Y62E10A.12a (U6 snRNA-associated Sm-like protein LSm3), Caenorhabditis elegans

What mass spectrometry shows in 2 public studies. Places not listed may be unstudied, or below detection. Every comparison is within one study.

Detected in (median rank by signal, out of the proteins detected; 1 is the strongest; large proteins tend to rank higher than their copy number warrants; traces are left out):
  L4 larva  no. 920 of 6000 (1 study)
  whole body  no. 1700 of 5800 (2 studies, 990 to 2400)

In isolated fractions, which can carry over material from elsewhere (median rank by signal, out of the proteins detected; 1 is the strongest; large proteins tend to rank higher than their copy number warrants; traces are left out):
  L4 larva, mitochondria  no. 1000 of 5900 (1 study)